**MDGA1 MAM domain-containing glycosylphosphatidylinositol anchor protein 1 in Homo sapiens**

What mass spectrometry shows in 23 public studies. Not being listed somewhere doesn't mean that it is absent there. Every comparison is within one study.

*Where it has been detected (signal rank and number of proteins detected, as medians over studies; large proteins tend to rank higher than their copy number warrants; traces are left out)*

- iPSC-derived cortical neurons	no. 2100 of 4600 (1 study)
- iPSC-derived neurons	no. 3000 of 6800 (4 studies, 2700 to 4100)
- induced neurons	no. 4300 of 7600 (3 studies, 2200 to 4500)
- medulloblastoma	no. 4400 of 7200 (1 study)
- valve interstitial cells	no. 4900 of 7600 (1 study)
- prefrontal cortex	no. 5800 of 8500 (1 study)
- ARPE-19 cells	no. 5800 of 8300 (1 study)

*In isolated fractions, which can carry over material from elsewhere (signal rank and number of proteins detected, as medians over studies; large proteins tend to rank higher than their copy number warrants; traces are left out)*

- cerebrospinal fluid, bead-enriched fraction	no. 420 of 1500 (1 study)

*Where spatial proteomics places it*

- plasma membrane	iNeurons

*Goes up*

- C9ORF72 frontotemporal dementia vs control — synaptosomes from postmortem human frontal cortex — 1.9x (n=10)
- Torin2 (24 h) vs DMSO — human HMC3 microglial cells — 3.4x (n=3)
- Ngn2-induced neurons (18 days) vs hiPSCs — human hiPSC-derived Ngn2-induced neurons vs human hiPSCs — 2.4x (n=2)
- day 7 of neuronal induction vs undifferentiated iPSCs — human iPSC-derived cells carrying doxycycline-inducible NGN2, cultured feeder-free — quantified only in Day 7 neurons (n=3)
- day 14 of neuronal induction vs undifferentiated iPSCs — human iPSC-derived cells carrying doxycycline-inducible NGN2, cultured feeder-free — quantified only in Day 14 neurons (n=3)
- day 3 of neuronal differentiation vs undifferentiated iPSCs — human KOLF2.1J iPSCs differentiated into neurons in culture — 3.6x (n=5)
- day 7 of neuronal differentiation vs undifferentiated iPSCs — human KOLF2.1J iPSCs differentiated into neurons in culture — 23x (n=5)
- day 10 of neuronal differentiation vs undifferentiated iPSCs — human KOLF2.1J iPSCs differentiated into neurons in culture — 23x (n=5)
- day 14 of neuronal differentiation vs undifferentiated iPSCs — human KOLF2.1J iPSCs differentiated into neurons in culture — 27x (n=5); this study has 2 more such comparisons
- day 5 vs day 3 of doxycycline-induced NGN3 differentiation — human NGN3-inducible iPSC-derived neurons (NGN3m line) differentiated in culture — quantified only in Day 5 (n=3)
- day 15 of differentiation vs day 0, wild type — human LUHMES cells differentiated towards neurons in culture — quantified only in WT day 15 (n=3)
- TGF-β1 vs untreated — conditioned medium of human LX-2 hepatic stellate cell line — 1.5x (n=4)

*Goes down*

- SARS-CoV-2 infection vs mock — primary human brain astrocytes cultured from healthy cortical tissue — 1.4x (n=3)
- hypoxia (1% O2, 1 week) vs normoxia (21% O2) — human HEK293 wild-type cells — quantified only in Normoxia (n=3)
- narciclasine (24 h) vs DMSO — human HMC3 microglial cells — 1.6x (n=3)

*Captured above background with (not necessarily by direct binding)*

- anti-PD-L1 proximity biotinylation pull-down vs IgG1 isotype control — streptavidin pull-downs of surface proximity-biotinylated proteins from human BLM melanoma cells — quantified only in anti-PD-L1 (n=3)